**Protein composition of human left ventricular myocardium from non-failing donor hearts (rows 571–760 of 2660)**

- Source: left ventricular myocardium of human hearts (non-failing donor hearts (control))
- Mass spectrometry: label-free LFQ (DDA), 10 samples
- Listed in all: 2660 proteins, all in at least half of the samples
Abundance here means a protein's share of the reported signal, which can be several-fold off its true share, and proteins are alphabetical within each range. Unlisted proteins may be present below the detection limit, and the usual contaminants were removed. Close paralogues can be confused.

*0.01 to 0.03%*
A1BG (Alpha-1B-glycoprotein); ABCB7 (Iron-sulfur clusters transporter ABCB7, mitochondrial); ABHD10 (Palmitoyl-protein thioesterase ABHD10, mitochondrial); ABHD11 (sn-1-specific diacylglycerol lipase ABHD11); ACAD9 (Complex I assembly factor ACAD9, mitochondrial); ACTN1 (Alpha-actinin-1); ACTR3 (Actin-related protein 3); AK3 (GTP:AMP phosphotransferase AK3, mitochondrial); ALDH1A1 (Aldehyde dehydrogenase 1A1); ANP32A (Acidic leucine-rich nuclear phosphoprotein 32 family member A); ANXA7 (Annexin A7); AP3B1 (AP-3 complex subunit beta-1); ARMC1 (Armadillo repeat-containing protein 1); ATP5F1E/ATP5F1EP2 (ATP synthase F(1) complex subunit epsilon, mitochondrial).
AUH (Methylglutaconyl-CoA hydratase, mitochondrial); AZGP1 (Zinc-alpha-2-glycoprotein); BCKDHB (2-oxoisovalerate dehydrogenase subunit beta, mitochondrial); BZW2 (eIF5-mimic protein 1); C9 (Complement component C9); CA2 (Carbonic anhydrase 2); CALCOCO1 (Calcium-binding and coiled-coil domain-containing protein 1); CAMK2D (Calcium/calmodulin-dependent protein kinase type II subunit delta); CAPN1 (Calpain-1 catalytic subunit); CAPZA2 (F-actin-capping protein subunit alpha-2); CAT (Catalase); CCT2 (T-complex protein 1 subunit beta); CCT4 (T-complex protein 1 subunit delta); CCT5 (T-complex protein 1 subunit epsilon).
CCT6A (T-complex protein 1 subunit zeta); CCT7 (T-complex protein 1 subunit eta); CDC42 (Cell division control protein 42 homolog); CLTC (Clathrin heavy chain 1); CNRIP1 (CB1 cannabinoid receptor-interacting protein 1); COPA (Coatomer subunit alpha); COX20 (Cytochrome c oxidase assembly protein COX20, mitochondrial); COX6B1 (Cytochrome c oxidase subunit 6B1); CRP (C-reactive protein); CSTB (Cystatin-B); CTNNA1 (Catenin alpha-1); CUTA (Protein CutA); CZIB (CXXC motif containing zinc binding protein); DCTN1 (Dynactin subunit 1).
DCXR (L-xylulose reductase); DDX1 (ATP-dependent RNA helicase DDX1); DNM1L (Dynamin-1-like protein); DYNLL2 (Dynein light chain 2, cytoplasmic); EIF2B3 (Translation initiation factor eIF2B subunit gamma); EIF4H (Eukaryotic translation initiation factor 4H); ENOPH1 (Enolase-phosphatase E1); EPDR1 (Mammalian ependymin-related protein 1); EPM2A (Laforin); FAHD2A (Oxaloacetate tautomerase FAHD2A, mitochondrial); FAM162A (Protein FAM162A); FGB (Fibrinogen beta chain); FKBP1A (Peptidyl-prolyl cis-trans isomerase FKBP1A); FLNA (Filamin-A).
FLOT2 (Flotillin-2); FSCN1 (Fascin); FTL (Ferritin light chain); FUNDC2 (FUN14 domain-containing protein 2); FXN (Frataxin, mitochondrial); GC (Vitamin D-binding protein); GFM1 (Elongation factor G, mitochondrial); GPNMB (Transmembrane glycoprotein NMB); GPT (Alanine aminotransferase 1); GSTK1 (Glutathione S-transferase kappa 1); HDHD2 (Haloacid dehalogenase-like hydrolase domain-containing protein 2); HIBCH (3-hydroxyisobutyryl-CoA hydrolase, mitochondrial); HIGD1A (HIG1 domain family member 1A, mitochondrial); HIGD2A (HIG1 domain family member 2A, mitochondrial).
HNRNPU (Heterogeneous nuclear ribonucleoprotein U); HSD17B8 ((3R)-3-hydroxyacyl-CoA dehydrogenase); HTRA2 (Serine protease HTRA2, mitochondrial); IAH1 (Isoamyl acetate-hydrolyzing esterase 1 homolog); IBA57 (Iron-sulfur cluster assembly factor IBA57, mitochondrial); INPP4B (Inositol polyphosphate 4-phosphatase type II); ITGA7 (Integrin alpha-7); ITIH2 (Inter-alpha-trypsin inhibitor heavy chain H2); KIF5B (Kinesin-1 heavy chain); KNG1 (Kininogen-1); KPNA4 (Importin subunit alpha-3); LANCL1 (Glutathione S-transferase LANCL1); LAP3 (Cytosol aminopeptidase); LPP (Lipoma-preferred partner).
LRG1 (Leucine-rich alpha-2-glycoprotein); LYPLA1 (Acyl-protein thioesterase 1); MAT2B (Methionine adenosyltransferase 2 subunit beta); MCAM (Cell surface glycoprotein MUC18); ME3 (NADP-dependent malic enzyme, mitochondrial); MFN2 (Mitofusin-2); MLYCD (Malonyl-CoA decarboxylase, mitochondrial); MMUT (Methylmalonyl-CoA mutase, mitochondrial); MPI (Mannose-6-phosphate isomerase); MPST (3-mercaptopyruvate sulfurtransferase); MRAS (Ras-related protein M-Ras); MT-ND4 (NADH-ubiquinone oxidoreductase chain 4); MTAP (S-methyl-5'-thioadenosine phosphorylase); MTHFD1 (C-1-tetrahydrofolate synthase, cytoplasmic).
MYH9 (Myosin-9); NAP1L1 (Nucleosome assembly protein 1-like 1); NAP1L4 (Nucleosome assembly protein 1-like 4); NDUFC2/NDUFC2-KCTD14 (NADH dehydrogenase [ubiquinone] 1 subunit C2); NDUFS5 (NADH dehydrogenase [ubiquinone] iron-sulfur protein 5); NHLRC2 (NHL repeat-containing protein 2); NID1 (Nidogen-1); NID2 (Nidogen-2); NIPSNAP3A (Protein NipSnap homolog 3A); OGN (Mimecan); OPA3 (Optic atrophy 3 protein); PAFAH1B1 (Platelet-activating factor acetylhydrolase IB subunit beta); PAFAH1B2 (Platelet-activating factor acetylhydrolase IB subunit alpha2); PCBP1 (Poly(rC)-binding protein 1).
PFKL (ATP-dependent 6-phosphofructokinase, liver type); PGRMC2 (Membrane-associated progesterone receptor component 2); PITRM1 (Presequence protease, mitochondrial); PLCXD3 (PI-PLC X domain-containing protein 3); PNPT1 (Polyribonucleotide nucleotidyltransferase 1, mitochondrial); PPIF (Peptidyl-prolyl cis-trans isomerase F, mitochondrial); PPP1R12B (Protein phosphatase 1 regulatory subunit 12B); PPP1R7 (Protein phosphatase 1 regulatory subunit 7); PPP2CA (Serine/threonine-protein phosphatase 2A catalytic subunit alpha isoform); PPP2R2A (Serine/threonine-protein phosphatase 2A 55 kDa regulatory subunit B alpha isoform); PPP5C (Serine/threonine-protein phosphatase 5); PREP (Prolyl endopeptidase); PRKACA (cAMP-dependent protein kinase catalytic subunit alpha); PRKCSH (Glucosidase 2 subunit beta).
PSMA4 (Proteasome subunit alpha type-4); PSMB1 (Proteasome subunit beta type-1); PSMB3 (Proteasome subunit beta type-3); PSMC4 (26S proteasome regulatory subunit 6B); PSMC5 (26S proteasome regulatory subunit 8); PSMD11 (26S proteasome non-ATPase regulatory subunit 11); PSMD13 (26S proteasome non-ATPase regulatory subunit 13); PSMD14 (26S proteasome non-ATPase regulatory subunit 14); PSMD7 (26S proteasome non-ATPase regulatory subunit 7); PSME2 (Proteasome activator complex subunit 2); PTGR2 (Prostaglandin reductase 2); RAB11B/RAB11A (Ras-related protein Rab-11B); RAB14 (Ras-related protein Rab-14); RAB21 (Ras-related protein Rab-21).
RAB2A (Ras-related protein Rab-2A); RAB7A (Ras-related protein Rab-7a); RAD23B (UV excision repair protein RAD23 homolog B); REEP5 (Receptor expression-enhancing protein 5); RHOA (Transforming protein RhoA); RRAS (Ras-related protein R-Ras); RYR2 (Ryanodine receptor 2); S100A6 (Protein S100-A6); SAA1 (Serum amyloid A-1 protein); SAR1A (Small COPII coat GTPase SAR1A); SAR1B (Small COPII coat GTPase SAR1B); SCAMP3 (Secretory carrier-associated membrane protein 3); SDR39U1 (Epimerase family protein SDR39U1); SEPTIN2 (Septin-2).
SEPTIN7 (Septin-7); SERPINC1 (Antithrombin-III); SERPINF2 (Alpha-2-antiplasmin); SERPINH1 (Serpin H1); SGCA (Alpha-sarcoglycan); SGCD (Delta-sarcoglycan); SIRT3 (NAD-dependent protein deacetylase sirtuin-3, mitochondrial); SORBS2 (Sorbin and SH3 domain-containing protein 2); SPTBN1 (Spectrin beta chain, non-erythrocytic 1); STOML2 (Stomatin-like protein 2, mitochondrial); TALDO1 (Transaldolase); TARDBP (TAR DNA-binding protein 43); TIMM50 (Mitochondrial import inner membrane translocase subunit TIM50); TIMMDC1 (Complex I assembly factor TIMMDC1, mitochondrial).
TKT (Transketolase); TMEM143 (Transmembrane protein 143); TMEM65 (Transmembrane protein 65); TMX4 (Thioredoxin-related transmembrane protein 4); TPD52L2 (Tumor protein D54); TUBA8 (Tubulin alpha-8 chain); TUBB6 (Tubulin beta-6 chain); TWF2 (Twinfilin-2); TXNL1 (Thioredoxin-like protein 1); TXNRD1 (Thioredoxin reductase 1, cytoplasmic); TYMP (Thymidine phosphorylase); UBE2N/UBE2NL (Ubiquitin-conjugating enzyme E2 N); UGGT1 (UDP-glucose:glycoprotein glucosyltransferase 1); UNC45B (Protein unc-45 homolog B).
UQCRB (Cytochrome b-c1 complex subunit 7); USP14 (Ubiquitin carboxyl-terminal hydrolase 14); USP5 (Ubiquitin carboxyl-terminal hydrolase 5); XPNPEP1 (Xaa-Pro aminopeptidase 1); XPNPEP3 (Xaa-Pro aminopeptidase 3); XPO1 (Exportin-1); YME1L1 (ATP-dependent zinc metalloprotease YME1L1); YWHAB (14-3-3 protein beta/alpha).